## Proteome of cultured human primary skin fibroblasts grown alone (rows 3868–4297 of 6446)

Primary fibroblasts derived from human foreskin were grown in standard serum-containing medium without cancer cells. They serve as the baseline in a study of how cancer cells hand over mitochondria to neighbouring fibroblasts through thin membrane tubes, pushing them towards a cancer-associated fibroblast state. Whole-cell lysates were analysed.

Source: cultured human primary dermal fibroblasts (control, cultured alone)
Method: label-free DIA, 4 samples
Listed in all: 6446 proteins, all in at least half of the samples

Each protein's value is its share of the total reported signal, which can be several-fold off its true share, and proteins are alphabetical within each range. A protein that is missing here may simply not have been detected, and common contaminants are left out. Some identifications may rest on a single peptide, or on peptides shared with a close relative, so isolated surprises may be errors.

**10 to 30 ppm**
AARS2 – Alanine--tRNA ligase, mitochondrial [Q5JTZ9]
ABCB7 – Iron-sulfur clusters transporter ABCB7, mitochondrial [O75027]
ABCC3 – ATP-binding cassette sub-family C member 3 [O15438]
ABCD1 – ATP-binding cassette sub-family D member 1 [P33897]
ACSF3 – Malonate--CoA ligase ACSF3, mitochondrial [Q4G176]
ADNP – Activity-dependent neuroprotector homeobox protein [Q9H2P0]
ADO – 2-aminoethanethiol dioxygenase [Q96SZ5]
AGO2 – Protein argonaute-2 [Q9UKV8]
AGPAT3 – 1-acyl-sn-glycerol-3-phosphate acyltransferase gamma [Q9NRZ7]
AKR1C3 – Aldo-keto reductase family 1 member C3 [P42330]
AKT3 – RAC-gamma serine/threonine-protein kinase [Q9Y243]
ALDH16A1 – Aldehyde dehydrogenase family 16 member A1 [Q8IZ83]
ALDH3B1 – Aldehyde dehydrogenase family 3 member B1 [P43353]
ALS2 – Alsin [Q96Q42]
ANAPC1 – Anaphase-promoting complex subunit 1 [Q9H1A4]
ANKMY2 – Ankyrin repeat and MYND domain-containing protein 2 [Q8IV38]
ANKRD17 – Ankyrin repeat domain-containing protein 17 [O75179]
AP1S2 – AP-1 complex subunit sigma-2 [P56377]
AP3B2 – AP-3 complex subunit beta-2 [Q13367]
APOBEC3B – DNA dC->dU-editing enzyme APOBEC-3B [Q9UH17]
APOO – MICOS complex subunit MIC26 [Q9BUR5]
APPL1 – DCC-interacting protein 13-alpha [Q9UKG1]
ARFGEF2 – Brefeldin A-inhibited guanine nucleotide-exchange protein 2 [Q9Y6D5]
ARHGAP12 – Rho GTPase-activating protein 12 [Q8IWW6]
ARHGAP29 – Rho GTPase-activating protein 29 [Q52LW3]
ARHGAP35 – Rho GTPase-activating protein 35 [Q9NRY4]
ARID1B – AT-rich interactive domain-containing protein 1B [Q8NFD5]
ARMC8 – Armadillo repeat-containing protein 8 [Q8IUR7]
ARSA – Arylsulfatase A [P15289]
ATG2B – Autophagy-related protein 2 homolog B [Q96BY7]
ATG9A – Autophagy-related protein 9A [Q7Z3C6]
ATPAF1 – ATP synthase mitochondrial F1 complex assembly factor 1 [Q5TC12]
ATXN1 – Ataxin-1 [P54253]
AUP1 – Lipid droplet-regulating VLDL assembly factor AUP1 [Q9Y679]
BABAM2 – BRISC and BRCA1-A complex member 2 [Q9NXR7]
BAG5 – BAG family molecular chaperone regulator 5 [Q9UL15]
BANF1 – Barrier-to-autointegration factor [O75531]
BCAR1 – Breast cancer anti-estrogen resistance protein 1 [P56945]
BCAT2 – Branched-chain-amino-acid aminotransferase, mitochondrial [O15382]
BCL2L12 – Bcl-2-like protein 12 [Q9HB09]
BNIP1 – Vesicle transport protein SEC20 [Q12981]
BNIP3L – BCL2/adenovirus E1B 19 kDa protein-interacting protein 3-like [O60238]
BPGM – Bisphosphoglycerate mutase [P07738]
BRD2 – Bromodomain-containing protein 2 [P25440]
BRI3BP – BRI3-binding protein [Q8WY22]
BUB1B – Mitotic checkpoint serine/threonine-protein kinase BUB1 beta [O60566]
C15orf40 – UPF0235 protein C15orf40 [Q8WUR7]
C17orf75 – Protein Njmu-R1 [Q9HAS0]
C1GALT1 – Glycoprotein-N-acetylgalactosamine 3-beta-galactosyltransferase 1 [Q9NS00]
C1QTNF5 – Complement C1q tumor necrosis factor-related protein 5 [Q9BXJ0]
C8orf82 – UPF0598 protein C8orf82 [Q6P1X6]
CAMK2A – Calcium/calmodulin-dependent protein kinase type II subunit alpha [Q9UQM7]
CAPN7 – Calpain-7 [Q9Y6W3]
CASP4 – Caspase-4 [P49662]
CAVIN2 – Caveolae-associated protein 2 [O95810]
CCDC134 – Coiled-coil domain-containing protein 134 [Q9H6E4]
CCDC25 – Coiled-coil domain-containing protein 25 [Q86WR0]
CCDC86 – Coiled-coil domain-containing protein 86 [Q9H6F5]
CCNH – Cyclin-H [P51946]
CCNY – Cyclin-Y [Q8ND76]
CDC40 – Pre-mRNA-processing factor 17 [O60508]
CDC42EP2 – Cdc42 effector protein 2 [O14613]
CDR2L – Cerebellar degeneration-related protein 2-like [Q86X02]
CLCC1 – Chloride channel CLIC-like protein 1 [Q96S66]
CLTA – Clathrin light chain A [P09496]
COG3 – Conserved oligomeric Golgi complex subunit 3 [Q96JB2]
COL14A1 – Collagen alpha-1(XIV) chain [Q05707]
COX11 – Cytochrome c oxidase assembly protein COX11, mitochondrial [Q9Y6N1]
COX5B – Cytochrome c oxidase subunit 5B, mitochondrial [P10606]
CPM – Carboxypeptidase M [P14384]
CPNE7 – Copine-7 [Q9UBL6]
CPQ – Carboxypeptidase Q [Q9Y646]
CRIM1 – Cysteine-rich motor neuron 1 protein [Q9NZV1]
CTDP1 – RNA polymerase II subunit A C-terminal domain phosphatase [Q9Y5B0]
CTDSPL2 – CTD small phosphatase-like protein 2 [Q05D32]
CTIF – CBP80/20-dependent translation initiation factor [O43310]
CUSTOS – Protein CUSTOS [Q96C57]
CUX1 – Protein CASP [Q13948]
CXorf38 – Uncharacterized protein CXorf38 [Q8TB03]
CYB561D2 – Transmembrane reductase CYB561D2 [O14569]
CYB5A – Cytochrome b5 [P00167]
CYBC1 – Cytochrome b-245 chaperone 1 [Q9BQA9]
CYGB – Cytoglobin [Q8WWM9]
CYLD – Ubiquitin carboxyl-terminal hydrolase CYLD [Q9NQC7]
CYSTM1 – Cysteine-rich and transmembrane domain-containing protein 1 [Q9H1C7]
DHX38 – Pre-mRNA-splicing factor ATP-dependent RNA helicase PRP16 [Q92620]
DHX8 – ATP-dependent RNA helicase DHX8 [Q14562]
DNAAF10 – Dynein axonemal assembly factor 10 [Q96MX6]
DNAH6 – Dynein axonemal heavy chain 6 [Q9C0G6]
DNAJB12 – DnaJ homolog subfamily B member 12 [Q9NXW2]
DNAJB2 – DnaJ homolog subfamily B member 2 [P25686]
DNAJB6 – DnaJ homolog subfamily B member 6 [O75190]
DNAJC21 – DnaJ homolog subfamily C member 21 [Q5F1R6]
DNAJC5 – DnaJ homolog subfamily C member 5 [Q9H3Z4]
DOCK11 – Dedicator of cytokinesis protein 11 [Q5JSL3]
DPAGT1 – UDP-N-acetylglucosamine--dolichyl-phosphate N-acetylglucosaminephosphotransferase [Q9H3H5]
DPCD – Protein DPCD [Q9BVM2]
DPH5 – Diphthine methyl ester synthase [Q9H2P9]
DVL3 – Segment polarity protein dishevelled homolog DVL-3 [Q92997]
ECSIT – Evolutionarily conserved signaling intermediate in Toll pathway, mitochondrial [Q9BQ95]
EIF1B – Eukaryotic translation initiation factor 1b [O60739]
EIPR1 – EARP and GARP complex-interacting protein 1 [Q53HC9]
ENDOG – Endonuclease G, mitochondrial [Q14249]
EPN3 – Epsin-3 [Q9H201]
ERGIC2 – Endoplasmic reticulum-Golgi intermediate compartment protein 2 [Q96RQ1]
FBLN5 – Fibulin-5 [Q9UBX5]
FBN1 – Fibrillin-1 [P35555]
FCGRT – IgG receptor FcRn large subunit p51 [P55899]
FHOD1 – FH1/FH2 domain-containing protein 1 [Q9Y613]
FKBP14 – Peptidyl-prolyl cis-trans isomerase FKBP14 [Q9NWM8]
FNTA – Protein farnesyltransferase/geranylgeranyltransferase type-1 subunit alpha [P49354]
FRYL – Protein furry homolog-like [O94915]
FTSJ1 – tRNA (cytidine(32)/guanosine(34)-2'-O)-methyltransferase [Q9UET6]
FUNDC2 – FUN14 domain-containing protein 2 [Q9BWH2]
GABPA – GA-binding protein alpha chain [Q06546]
GATAD2A – Transcriptional repressor p66-alpha [Q86YP4]
GCAT – 2-amino-3-ketobutyrate coenzyme A ligase, mitochondrial [O75600]
GCC2 – GRIP and coiled-coil domain-containing protein 2 [Q8IWJ2]
GCSH – Glycine cleavage system H protein, mitochondrial [P23434]
GDPD4 – Glycerophosphodiester phosphodiesterase domain-containing protein 4 [Q6W3E5]
GEN1 – Flap endonuclease GEN homolog 1 [Q17RS7]
GGA2 – ADP-ribosylation factor-binding protein GGA2 [Q9UJY4]
GGA3 – ADP-ribosylation factor-binding protein GGA3 [Q9NZ52]
GGCT – Gamma-glutamylcyclotransferase [O75223]
GGT7 – Glutathione hydrolase 7 [Q9UJ14]
GLIPR1 – Glioma pathogenesis-related protein 1 [P48060]
GLMN – Glomulin [Q92990]
GLRX – Glutaredoxin-1 [P35754]
GMDS – GDP-mannose 4,6 dehydratase [O60547]
GNPAT – Dihydroxyacetone phosphate acyltransferase [O15228]
GOLPH3L – Golgi phosphoprotein 3-like [Q9H4A5]
GPR180 – Integral membrane protein GPR180 [Q86V85]
GRB2 – Growth factor receptor-bound protein 2 [P62993]
GSK3A – Glycogen synthase kinase-3 alpha [P49840]
HABP4 – Intracellular hyaluronan-binding protein 4 [Q5JVS0]
HAGH – Hydroxyacylglutathione hydrolase, mitochondrial [Q16775]
HECTD1 – E3 ubiquitin-protein ligase HECTD1 [Q9ULT8]
HFE – Hereditary hemochromatosis protein [Q30201]
HLA-E – HLA class I histocompatibility antigen, alpha chain E [P13747]
HLA-F – HLA class I histocompatibility antigen, alpha chain F [P30511]
HSPA12A – Heat shock 70 kDa protein 12A [O43301]
HSPA4L – Heat shock 70 kDa protein 4L [O95757]
HTRA2 – Serine protease HTRA2, mitochondrial [O43464]
HYCC1 – Hyccin [Q9BYI3]
IFI44 – Interferon-induced protein 44 [Q8TCB0]
IFIH1 – Interferon-induced helicase C domain-containing protein 1 [Q9BYX4]
IFRD2 – Interferon-related developmental regulator 2 [Q12894]
IFT25 – Intraflagellar transport protein 25 homolog [Q9Y547]
INCENP – Inner centromere protein [Q9NQS7]
INPP4B – Inositol polyphosphate 4-phosphatase type II [O15327]
INTS13 – Integrator complex subunit 13 [Q9NVM9]
IPO11 – Importin-11 [Q9UI26]
IRF2BP2 – Interferon regulatory factor 2-binding protein 2 [Q7Z5L9]
IRS2 – Insulin receptor substrate 2 [Q9Y4H2]
ISOC2 – Isochorismatase domain-containing protein 2 [Q96AB3]
ITCH – E3 ubiquitin-protein ligase Itchy homolog [Q96J02]
JUND – Transcription factor JunD [P17535]
KCTD10 – BTB/POZ domain-containing adapter for CUL3-mediated RhoA degradation protein 3 [Q9H3F6]
KIF1B – Kinesin-like protein KIF1B [O60333]
KIF2C – Kinesin-like protein KIF2C [Q99661]
KL – Klotho [Q9UEF7]
KLHDC4 – Kelch domain-containing protein 4 [Q8TBB5]
KRAS – GTPase KRas [P01116]
LANCL2 – LanC-like protein 2 [Q9NS86]
LARP4 – La-related protein 4 [Q71RC2]
LDAH – Lipid droplet-associated hydrolase [Q9H6V9]
LLGL1 – Lethal(2) giant larvae protein homolog 1 [Q15334]
LLPH – Protein LLP homolog [Q9BRT6]
LOXL4 – Lysyl oxidase homolog 4 [Q96JB6]
LRIF1 – Ligand-dependent nuclear receptor-interacting factor 1 [Q5T3J3]
LRRC8A – Volume-regulated anion channel subunit LRRC8A [Q8IWT6]
LSM8 – U6 snRNA-associated Sm-like protein LSm8 [O95777]
LTV1 – Protein LTV1 homolog [Q96GA3]
LUC7L – Putative RNA-binding protein Luc7-like 1 [Q9NQ29]
LYRM2 – LYR motif-containing protein 2 [Q9NU23]
LYRM4 – LYR motif-containing protein 4 [Q9HD34]
MAB21L1 – Putative nucleotidyltransferase MAB21L1 [Q13394]
MAD1L1 – Mitotic spindle assembly checkpoint protein MAD1 [Q9Y6D9]
MAN2B2 – Epididymis-specific alpha-mannosidase [Q9Y2E5]
MANEA – Glycoprotein endo-alpha-1,2-mannosidase [Q5SRI9]
MAP2K6 – Dual specificity mitogen-activated protein kinase kinase 6 [P52564]
MARK2 – Serine/threonine-protein kinase MARK2 [Q7KZI7]
MDC1 – Mediator of DNA damage checkpoint protein 1 [Q14676]
MEPCE – 7SK snRNA methylphosphate capping enzyme [Q7L2J0]
MFAP1 – Microfibrillar-associated protein 1 [P55081]
MGAT4B – Alpha-1,3-mannosyl-glycoprotein 4-beta-N-acetylglucosaminyltransferase B [Q9UQ53]
MGME1 – Mitochondrial genome maintenance exonuclease 1 [Q9BQP7]
MLF2 – Myeloid leukemia factor 2 [Q15773]
MLKL – Mixed lineage kinase domain-like protein [Q8NB16]
MLLT1 – Protein ENL [Q03111]
MORC3 – MORC family CW-type zinc finger protein 3 [Q14149]
MPHOSPH10 – U3 small nucleolar ribonucleoprotein protein MPP10 [O00566]
MPV17L2 – Mpv17-like protein 2 [Q567V2]
MRAS – Ras-related protein M-Ras [O14807]
MROH1 – Maestro heat-like repeat-containing protein family member 1 [Q8NDA8]
MRPL10 – Large ribosomal subunit protein uL10m [Q7Z7H8]
MRPL15 – Large ribosomal subunit protein uL15m [Q9P015]
MRPL43 – Large ribosomal subunit protein mL43 [Q8N983]
MRPL48 – Large ribosomal subunit protein mL48 [Q96GC5]
MRPL54 – Large ribosomal subunit protein mL54 [Q6P161]
MRPL57 – Large ribosomal subunit protein mL63 [Q9BQC6]
MT-ND4 – NADH-ubiquinone oxidoreductase chain 4 [P03905]
MTA1 – Metastasis-associated protein MTA1 [Q13330]
MTBP – Mdm2-binding protein [Q96DY7]
MTMR10 – Myotubularin-related protein 10 [Q9NXD2]
MTMR2 – Phosphatidylinositol-3,5-bisphosphate 3-phosphatase MTMR2 [Q13614]
MTPN – Myotrophin [P58546]
MTSS2 – Protein MTSS 2 [Q765P7]
MVK – Mevalonate kinase [Q03426]
MYL3 – Myosin light chain 3 [P08590]
NAA40 – N-alpha-acetyltransferase 40 [Q86UY6]
NANP – N-acylneuraminate-9-phosphatase [Q8TBE9]
NAXE – NAD(P)H-hydrate epimerase [Q8NCW5]
NBR1 – Next to BRCA1 gene 1 protein [Q14596]
NCK2 – Cytoplasmic protein NCK2 [O43639]
NCOA5 – Nuclear receptor coactivator 5 [Q9HCD5]
NDUFAF4 – NADH dehydrogenase [ubiquinone] 1 alpha subcomplex assembly factor 4 [Q9P032]
NEDD1 – Protein NEDD1 [Q8NHV4]
NELFA – Negative elongation factor A [Q9H3P2]
NELFB – Negative elongation factor B [Q8WX92]
NFATC4 – Nuclear factor of activated T-cells, cytoplasmic 4 [Q14934]
NFIC – Nuclear factor 1 C-type [P08651]
NIPA1 – Magnesium transporter NIPA1 [Q7RTP0]
NKTR – NK-tumor recognition protein [P30414]
NMT2 – Glycylpeptide N-tetradecanoyltransferase 2 [O60551]
NOLC1 – Nucleolar and coiled-body phosphoprotein 1 [Q14978]
NOP53 – Ribosome biogenesis protein NOP53 [Q9NZM5]
NPEPL1 – Probable aminopeptidase NPEPL1 [Q8NDH3]
NRF1 – Nuclear respiratory factor 1 [Q16656]
NSUN4 – 5-cytosine rRNA methyltransferase NSUN4 [Q96CB9]
NT5C3A – Cytosolic 5'-nucleotidase 3A [Q9H0P0]
NTPCR – Cancer-related nucleoside-triphosphatase [Q9BSD7]
NUBPL – Iron-sulfur cluster transfer protein NUBPL [Q8TB37]
ODR4 – Protein odr-4 homolog [Q5SWX8]
OR2T6 – Olfactory receptor 2T6 [Q8NHC8]
OSBPL11 – Oxysterol-binding protein-related protein 11 [Q9BXB4]
OSMR – Oncostatin-M-specific receptor subunit beta [Q99650]
OVCA2 – Esterase OVCA2 [Q8WZ82]
P2RX4 – P2X purinoceptor 4 [Q99571]
PAFAH1B3 – Platelet-activating factor acetylhydrolase IB subunit alpha1 [Q15102]
PAK1IP1 – p21-activated protein kinase-interacting protein 1 [Q9NWT1]
PALS1 – Protein PALS1 [Q8N3R9]
PALS2 – Protein PALS2 [Q9NZW5]
PAPOLA – Poly(A) polymerase alpha [P51003]
PAWR – PRKC apoptosis WT1 regulator protein [Q96IZ0]
PBK – Lymphokine-activated killer T-cell-originated protein kinase [Q96KB5]
PDE6D – Retinal rod rhodopsin-sensitive cGMP 3',5'-cyclic phosphodiesterase subunit delta [O43924]
PDLIM4 – PDZ and LIM domain protein 4 [P50479]
PDS5B – Sister chromatid cohesion protein PDS5 homolog B [Q9NTI5]
PDXP – Chronophin [Q96GD0]
PEA15 – Astrocytic phosphoprotein PEA-15 [Q15121]
PGLS – 6-phosphogluconolactonase [O95336]
PGM2L1 – Glucose 1,6-bisphosphate synthase [Q6PCE3]
PHC2 – Polyhomeotic-like protein 2 [Q8IXK0]
PHPT1 – 14 kDa phosphohistidine phosphatase [Q9NRX4]
PIGG – GPI ethanolamine phosphate transferase 2, catalytic subunit [Q5H8A4]
PLEKHA2 – Pleckstrin homology domain-containing family A member 2 [Q9HB19]
PLXND1 – Plexin-D1 [Q9Y4D7]
PNO1 – RNA-binding protein PNO1 [Q9NRX1]
PNPLA4 – Patatin-like phospholipase domain-containing protein 4 [P41247]
POLA2 – DNA polymerase alpha subunit B [Q14181]
POLR1B – DNA-directed RNA polymerase I subunit RPA2 [Q9H9Y6]
POLR2G – DNA-directed RNA polymerase II subunit RPB7 [P62487]
POLR2M – DNA-directed RNA polymerase II subunit GRINL1A [P0CAP2]
POP7 – Ribonuclease P protein subunit p20 [O75817]
POSTN – Periostin [Q15063]
PPAT – Amidophosphoribosyltransferase [Q06203]
PPIP5K2 – Inositol hexakisphosphate and diphosphoinositol-pentakisphosphate kinase 2 [O43314]
PPP1R10 – Serine/threonine-protein phosphatase 1 regulatory subunit 10 [Q96QC0]
PPP1R11 – E3 ubiquitin-protein ligase PPP1R11 [O60927]
PPP4C – Serine/threonine-protein phosphatase 4 catalytic subunit [P60510]
PPP4R1 – Serine/threonine-protein phosphatase 4 regulatory subunit 1 [Q8TF05]
PRCC – Proline-rich protein PRCC [Q92733]
PRKAB1 – 5'-AMP-activated protein kinase subunit beta-1 [Q9Y478]
PRKAR1B – cAMP-dependent protein kinase type I-beta regulatory subunit [P31321]
PRRC2B – Protein PRRC2B [Q5JSZ5]
PRXL2C – Peroxiredoxin-like 2C [Q7RTV5]
PSMB10 – Proteasome subunit beta type-10 [P40306]
PTCD3 – Small ribosomal subunit protein mS39 [Q96EY7]
PTGR3 – Prostaglandin reductase 3 [Q8N4Q0]
PTPN9 – Tyrosine-protein phosphatase non-receptor type 9 [P43378]
QSOX1 – Sulfhydryl oxidase 1 [O00391]
RAB2B – Ras-related protein Rab-2B [Q8WUD1]
RAB31 – Ras-related protein Rab-31 [Q13636]
RAB6D/RAB6C – Ras-related protein Rab-6D [Q53S08]
RABEPK – Rab9 effector protein with kelch motifs [Q7Z6M1]
RABGAP1L – Rab GTPase-activating protein 1-like [Q5R372]
RABGEF1 – Rab5 GDP/GTP exchange factor [Q9UJ41]
RAD23A – UV excision repair protein RAD23 homolog A [P54725]
RALGPS2 – Ras-specific guanine nucleotide-releasing factor RalGPS2 [Q86X27]
RASA2 – Ras GTPase-activating protein 2 [Q15283]
RASSF8 – Ras association domain-containing protein 8 [Q8NHQ8]
RBBP5 – Retinoblastoma-binding protein 5 [Q15291]
RBM33 – RNA-binding protein 33 [Q96EV2]
RBM7 – RNA-binding protein 7 [Q9Y580]
RBMS3 – RNA-binding motif, single-stranded-interacting protein 3 [Q6XE24]
RCC1L – RCC1-like G exchanging factor-like protein [Q96I51]
RCOR1 – REST corepressor 1 [Q9UKL0]
REEP4 – Receptor expression-enhancing protein 4 [Q9H6H4]
REFSEQ:XP_585019 – (Bos taurus) similar to afamin
RELCH – RAB11-binding protein RELCH [Q9P260]
RIOK3 – Serine/threonine-protein kinase RIO3 [O14730]
RIPK2 – Receptor-interacting serine/threonine-protein kinase 2 [O43353]
RIPOR1 – Rho family-interacting cell polarization regulator 1 [Q6ZS17]
RNF14 – E3 ubiquitin-protein ligase RNF14 [Q9UBS8]
RNF7 – RING-box protein 2 [Q9UBF6]
RNGTT – mRNA-capping enzyme [O60942]
RPL26L1 – Ribosomal protein uL24-like [Q9UNX3]
RPS4Y2 – Small ribosomal subunit protein eS4, Y isoform 2 [Q8TD47]
RPS6KA4 – Ribosomal protein S6 kinase alpha-4 [O75676]
RTF2 – Replication termination factor 2 [Q9BY42]
RYR3 – Ryanodine receptor 3 [Q15413]
S100A9 – Protein S100-A9 [P06702]
SAMD9L – Sterile alpha motif domain-containing protein 9-like [Q8IVG5]
SCN2A – Sodium channel protein type 2 subunit alpha [Q99250]
SCO2 – Protein SCO2 homolog, mitochondrial [O43819]
SCRN3 – Secernin-3 [Q0VDG4]
SELENOH – Selenoprotein H [Q8IZQ5]
SELENOI – Ethanolaminephosphotransferase 1 [Q9C0D9]
SERPINB9 – Serpin B9 [P50453]
SLC27A4 – Long-chain fatty acid transport protein 4 [Q6P1M0]
SLC30A6 – Zinc transporter 6 [Q6NXT4]
SLC35A2 – UDP-galactose translocator [P78381]
SLC35B4 – Nucleotide sugar transporter SLC35B4 [Q969S0]
SLC37A4 – Glucose-6-phosphate exchanger SLC37A4 [O43826]
SLC43A1 – Large neutral amino acids transporter small subunit 3 [O75387]
SLC4A2 – Anion exchange protein 2 [P04920]
SLMAP – Sarcolemmal membrane-associated protein [Q14BN4]
SMAD1 – Mothers against decapentaplegic homolog 1 [Q15797]
SMARCAL1 – SWI/SNF-related matrix-associated actin-dependent regulator of chromatin subfamily A-like protein 1 [Q9NZC9]
SMTN – Smoothelin [P53814]
SMYD5 – Protein-lysine N-trimethyltransferase SMYD5 [Q6GMV2]
SNAP29 – Synaptosomal-associated protein 29 [O95721]
SNCA – Alpha-synuclein [P37840]
SNF8 – Vacuolar-sorting protein SNF8 [Q96H20]
SNTB1 – Beta-1-syntrophin [Q13884]
SPAST – Spastin [Q9UBP0]
SPATA20 – Spermatogenesis-associated protein 20 [Q8TB22]
SPIN1 – Spindlin-1 [Q9Y657]
SPRYD7 – SPRY domain-containing protein 7 [Q5W111]
SRBD1 – S1 RNA-binding domain-containing protein 1 [Q8N5C6]
SRGAP2 – SLIT-ROBO Rho GTPase-activating protein 2 [O75044]
STAT5A – Signal transducer and activator of transcription 5A [P42229]
STEAP2 – Metalloreductase STEAP2 [Q8NFT2]
STEAP3 – Metalloreductase STEAP3 [Q658P3]
STEEP1 – STING ER exit protein [Q9H5V9]
STRA6 – Receptor for retinol uptake STRA6 [Q9BX79]
STX10 – Syntaxin-10 [O60499]
SUN1 – SUN domain-containing protein 1 [O94901]
SURF6 – Surfeit locus protein 6 [O75683]
SYT11 – Synaptotagmin-11 [Q9BT88]
SZRD1 – SUZ RNA-binding domain-containing [Q7Z422]
TASOR – Protein TASOR [Q9UK61]
TATDN1 – Deoxyribonuclease TATDN1 [Q6P1N9]
TBC1D2 – TBC1 domain family member 2A [Q9BYX2]
TBC1D9B – TBC1 domain family member 9B [Q66K14]
TBRG4 – FAST kinase domain-containing protein 4 [Q969Z0]
TBX3 – T-box transcription factor TBX3 [O15119]
TELO2 – Telomere length regulation protein TEL2 homolog [Q9Y4R8]
TEX2 – Testis-expressed protein 2 [Q8IWB9]
TFIP11 – Tuftelin-interacting protein 11 [Q9UBB9]
TGFB1 – Transforming growth factor beta-1 proprotein [P01137]
TGFBR1 – TGF-beta receptor type-1 [P36897]
THUMPD3 – tRNA (guanine(6)-N(2))-methyltransferase THUMP3 [Q9BV44]
THYN1 – Thymocyte nuclear protein 1 [Q9P016]
TIMM13 – Mitochondrial import inner membrane translocase subunit Tim13 [Q9Y5L4]
TIMMDC1 – Complex I assembly factor TIMMDC1, mitochondrial [Q9NPL8]
TJAP1 – Tight junction-associated protein 1 [Q5JTD0]
TK1 – Thymidine kinase, cytosolic [P04183]
TKFC – Triokinase/FMN cyclase [Q3LXA3]
TM7SF3 – Transmembrane 7 superfamily member 3 [Q9NS93]
TMA16 – Translation machinery-associated protein 16 [Q96EY4]
TMBIM6 – Bax inhibitor 1 [P55061]
TMEM126A – Transmembrane protein 126A [Q9H061]
TMEM167B – Protein kish-B [Q9NRX6]
TMEM179B – Transmembrane protein 179B [Q7Z7N9]
TMEM259 – Membralin [Q4ZIN3]
TMEM35B – Transmembrane protein 35B [Q8NCS4]
TMEM41B – Transmembrane protein 41B [Q5BJD5]
TMUB2 – Transmembrane and ubiquitin-like domain-containing protein 2 [Q71RG4]
TNFAIP8 – Tumor necrosis factor alpha-induced protein 8 [O95379]
TOE1 – Target of EGR1 protein 1 [Q96GM8]
TOM1 – Target of Myb1 membrane trafficking protein [O60784]
TOMM22 – Mitochondrial import receptor subunit TOM22 homolog [Q9NS69]
TOP1MT – DNA topoisomerase I, mitochondrial [Q969P6]
TPST1 – Protein-tyrosine sulfotransferase 1 [O60507]
TRADD – Tumor necrosis factor receptor type 1-associated DEATH domain protein [Q15628]
TRAF2 – TNF receptor-associated factor 2 [Q12933]
TRAPPC1 – Trafficking protein particle complex subunit 1 [Q9Y5R8]
TRIM24 – Transcription intermediary factor 1-alpha [O15164]
TRIM32 – E3 ubiquitin-protein ligase TRIM32 [Q13049]
TRIM36 – E3 ubiquitin-protein ligase TRIM36 [Q9NQ86]
TRIM56 – E3 ubiquitin-protein ligase TRIM56 [Q9BRZ2]
TRIR – Telomerase RNA component interacting RNase [Q9BQ61]
TSEN34 – tRNA-splicing endonuclease subunit Sen34 [Q9BSV6]
TSPAN4 – Tetraspanin-4 [O14817]
TUBGCP3 – Gamma-tubulin complex component 3 [Q96CW5]
TXNDC15 – Thioredoxin domain-containing protein 15 [Q96J42]
UBE2L6 – Ubiquitin/ISG15-conjugating enzyme E2 L6 [O14933]
UBE2Q1 – Ubiquitin-conjugating enzyme E2 Q1 [Q7Z7E8]
UBE3A – Ubiquitin-protein ligase E3A [Q05086]
UBE4A – Ubiquitin conjugation factor E4 A [Q14139]
UBP1 – Upstream-binding protein 1 [Q9NZI7]
UBR7 – Putative E3 ubiquitin-protein ligase UBR7 [Q8N806]
USP48 – Ubiquitin carboxyl-terminal hydrolase 48 [Q86UV5]
UTP25 – U3 small nucleolar RNA-associated protein 25 homolog [Q68CQ4]
VASN – Vasorin [Q6EMK4]
VRK1 – Serine/threonine-protein kinase VRK1 [Q99986]
WAPL – Wings apart-like protein homolog [Q7Z5K2]
WDHD1 – WD repeat and HMG-box DNA-binding protein 1 [O75717]
WDR33 – pre-mRNA 3' end processing protein WDR33 [Q9C0J8]
WDR46 – WD repeat-containing protein 46 [O15213]
WDR6 – tRNA (34-2'-O)-methyltransferase regulator WDR6 [Q9NNW5]
WDR70 – WD repeat-containing protein 70 [Q9NW82]
WIPF1 – WAS/WASL-interacting protein family member 1 [O43516]
WWP2 – NEDD4-like E3 ubiquitin-protein ligase WWP2 [O00308]
XPO6 – Exportin-6 [Q96QU8]
YIPF2 – Protein YIPF2 [Q9BWQ6]
ZBTB38 – Zinc finger and BTB domain-containing protein 38 [Q8NAP3]
ZBTB45/ZBTB20 – Zinc finger and BTB domain-containing protein 45 [Q96K62]
ZC2HC1A – Zinc finger C2HC domain-containing protein 1A [Q96GY0]
ZC3H13 – Zinc finger CCCH domain-containing protein 13 [Q5T200]
ZC3H18 – Zinc finger CCCH domain-containing protein 18 [Q86VM9]
ZC3H7A – Zinc finger CCCH domain-containing protein 7A [Q8IWR0]
ZDHHC12 – Palmitoyltransferase ZDHHC12 [Q96GR4]
ZDHHC3 – Palmitoyltransferase ZDHHC3 [Q9NYG2]
ZFP91 – E3 ubiquitin-protein ligase ZFP91 [Q96JP5]
ZFTRAF1 – Zinc finger TRAF-type-containing protein 1 [P0DTL6]
ZNF330 – Zinc finger protein 330 [Q9Y3S2]
ZRANB2 – Zinc finger Ran-binding domain-containing protein 2 [O95218]